Protein phosphatase EYA4 (Eya4), Mus musculus

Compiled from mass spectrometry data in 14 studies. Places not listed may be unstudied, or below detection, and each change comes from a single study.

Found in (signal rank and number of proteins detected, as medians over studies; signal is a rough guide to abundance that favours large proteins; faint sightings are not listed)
• muscle stem cells; #2700 of 6900 (1 study)
• embryonic fibroblasts; #4100 of 8000 (4 studies, 2600 to 5500)
• neuroblastoma tumor; #4600 of 8200 (2 studies, 3500 to 5800)
• C2C12 cells; #4500 of 7200 (1 study)
• podocytes; #5000 of 7400 (1 study)

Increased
• Zbed6 knockout vs wild type [C2C12 mouse myoblast cells]: 2.8×
• Igf2 GGCT motif deletion vs wild type [C2C12 mouse myoblast cell lysates]: 2.7×
• Kdm5b knockout pool vs wild type [immortalized adult-derived mouse microglial (IMG) cells]: 3× (n=3)
• 32 °C vs 37 °C, both in 350 mOsm/l medium [quiescent primary lung fibroblasts from mice, grown to confluence in culture]: 1.8× (n=2)

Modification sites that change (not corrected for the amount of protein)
• S29 phosphorylation (Q9Z191): human ULK1 re-expression vs vector control, both starved in HBSS [ULK1/ULK2 double knockout mouse embryonic fibroblasts]: 3.6× higher (n=5)